Spg11 knockout versus wild-type mouse macrophage organelle pellets after LPS priming and intracellular LPS

Macrophages derived from the bone marrow of Spg11 knockout and wild-type mice were primed with LPS for 3 h and then transfected with LPS for 3 h to trigger the caspase-11 non-canonical inflammasome. Spatacsin, the Spg11 product, associates with the AP-5 adaptor complex implicated in endolysosomal trafficking, and its loss causes hereditary spastic paraplegia type SPG11. The 20,000×g membrane and organelle pellet was compared between genotypes.

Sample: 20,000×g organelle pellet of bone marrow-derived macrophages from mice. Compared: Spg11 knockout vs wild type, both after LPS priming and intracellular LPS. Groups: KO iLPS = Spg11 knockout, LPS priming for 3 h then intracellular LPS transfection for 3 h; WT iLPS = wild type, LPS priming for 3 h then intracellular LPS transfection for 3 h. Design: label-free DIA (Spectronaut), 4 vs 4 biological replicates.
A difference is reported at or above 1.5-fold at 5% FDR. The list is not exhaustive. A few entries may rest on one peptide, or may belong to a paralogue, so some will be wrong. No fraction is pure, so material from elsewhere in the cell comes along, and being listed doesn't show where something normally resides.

Of 5039 proteins tested, 26 were higher and 20 lower in “KO iLPS” than in “WT iLPS”.

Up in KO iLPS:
• Gatm (Glycine amidinotransferase, mitochondrial) | 5.7-fold, 4/4 agree, q=0.0002
• Phf11a (PHD finger protein 11A) | 2.6-fold, 4/4 agree, q=0.05
• Hirip3 (HIRA-interacting protein 3) | 1.9-fold, 4/4 agree, q=0.02
• Pyhin1 (Pyrin and HIN domain-containing protein 1) | 1.9-fold, 4/4 agree, q=0.01
• Tnf (Tumor necrosis factor) | 1.9-fold, 4/4 agree, q=0.04
• Nos2 (Nitric oxide synthase, inducible) | 1.8-fold, 4/4 agree, q=0.02
• Ifi205a (Interferon-activable protein 205-A) | 1.8-fold, 4/4 agree, q=0.03
• Ptgs2 (Prostaglandin G/H synthase 2) | 1.7-fold, 4/4 agree, q=0.03
• Top2a (DNA topoisomerase 2-alpha) | 1.7-fold, 4/4 agree, q=0.02
• Isg20 (Interferon-stimulated gene 20 kDa protein) | 1.7-fold, 4/4 agree, q=0.01
• Cd69 (Early activation antigen CD69) | 1.7-fold, 4/4 agree, q=0.01
• Gtf2f1 (General transcription factor IIF subunit 1) | 1.7-fold, 4/4 agree, q=0.05
• Helz2 (3'-5' exoribonuclease HELZ2) | 1.6-fold, 4/4 agree, q=0.01
• Rtf1 (RNA polymerase-associated protein RTF1 homolog) | 1.6-fold, 4/4 agree, q=0.02
• Anp32a (Acidic leucine-rich nuclear phosphoprotein 32 family member A) | 1.6-fold, 4/4 agree, q=0.01
• Hcar2 (Hydroxycarboxylic acid receptor 2) | 1.6-fold, 4/4 agree, q=0.02
• Cdk1 (Cyclin-dependent kinase 1) | 1.6-fold, 4/4 agree, q=0.002
• Slfn9 (Schlafen family member 9) | 1.6-fold, 4/4 agree, q=0.03
• Spryd7 (SPRY domain-containing protein 7) | 1.6-fold, 4/4 agree, q=0.01
• Oas3 (2'-5'-oligoadenylate synthase 3) | 1.6-fold, 4/4 agree, q=0.003
• Cfdp1 (Craniofacial development protein 1) | 1.6-fold, 4/4 agree, q=0.01
• Ctdp1 (RNA polymerase II subunit A C-terminal domain phosphatase) | 1.5-fold, 4/4 agree, q=0.01
• Ifi35 (Interferon-induced 35 kDa protein homolog) | 1.5-fold, 4/4 agree, q=0.05
• Pes1 (Pescadillo homolog) | 1.5-fold, 4/4 agree, q=0.05
• Chlsn (Cholesin) | 1.5-fold, 4/4 agree, q=0.04
• Rsad2 (S-adenosylmethionine-dependent nucleotide dehydratase RSAD2) | 1.5-fold, 4/4 agree, q=0.002

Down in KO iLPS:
• Ap5b1 (AP-5 complex subunit beta-1) | 13-fold, 4/4 agree, q=0.002
• Slamf9 (SLAM family member 9) | 9.9-fold, 4/4 agree, q=0.04
• Eif3j1 (Eukaryotic translation initiation factor 3 subunit J-A) | 6.4-fold, 4/4 agree, q=0.05
• Pak1ip1 (p21-activated protein kinase-interacting protein 1) | 5.1-fold, 4/4 agree, q=0.04
• Ivd (Isovaleryl-CoA dehydrogenase, mitochondrial) | 3.4-fold, 4/4 agree, q=0.0002
• Cxcr4 (C-X-C chemokine receptor type 4) | 1.9-fold, 4/4 agree, q=0.008
• Slc7a11 (Cystine/glutamate transporter) | 1.9-fold, 4/4 agree, q=0.008
• Cd93 (Complement component C1q receptor) | 1.9-fold, 4/4 agree, q=0.02
• Csf2ra (Granulocyte-macrophage colony-stimulating factor receptor subunit alpha) | 1.8-fold, 4/4 agree, q=0.002
• Hmox1 (Heme oxygenase 1) | 1.8-fold, 4/4 agree, q=0.002
• Erg28 (Ergosterol biosynthetic protein 28 homolog) | 1.7-fold, 4/4 agree, q=0.03
• Cd300ld3 (CMRF35-like molecule 3) | 1.6-fold, 4/4 agree, q=0.03
• Lrrc57 (Leucine-rich repeat-containing protein 57) | 1.6-fold, 4/4 agree, q=0.003
• Srxn1 (Sulfiredoxin-1) | 1.6-fold, 4/4 agree, q=0.01
• Tecpr1 (Tectonin beta-propeller repeat-containing protein 1) | 1.6-fold, 4/4 agree, q=0.02
• Ninj1 (Ninjurin-1) | 1.6-fold, 4/4 agree, q=0.008
• Entpd1 (Ectonucleoside triphosphate diphosphohydrolase 1) | 1.6-fold, 4/4 agree, q=0.008
• Csf1r (Macrophage colony-stimulating factor 1 receptor) | 1.5-fold, 4/4 agree, q=0.002
• Gda (Guanine deaminase) | 1.5-fold, 4/4 agree, q=0.04
• Stab1 (Stabilin-1) | 1.5-fold, 4/4 agree, q=0.02

The AP-5 subunit Ap5b1 is strongly reduced in knockout cells, consistent with spatacsin being needed to stabilise the AP-5 complex. Inflammatory mediators such as Tnf, Nos2, Ptgs2, Cd69 and several interferon-induced proteins are modestly higher in knockout cells, in line with a heightened response to cytosolic LPS. Gatm and Eif3j1 are encoded close to Spg11, so their large shifts may reflect the engineered locus or flanking strain background rather than spatacsin function.